Title: zcchc8 (Zinc finger CCHC domain-containing protein 8 isoform X2) in Danio rerio [A2BIQ8]

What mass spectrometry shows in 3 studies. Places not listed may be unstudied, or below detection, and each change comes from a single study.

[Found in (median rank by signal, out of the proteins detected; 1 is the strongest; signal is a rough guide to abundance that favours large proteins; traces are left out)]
embryo: rank 1900 of 3800 (1 study)
endothelial cells: rank 1400 of 2000 (1 study)
larval trunk: rank 3600 of 6800 (1 study)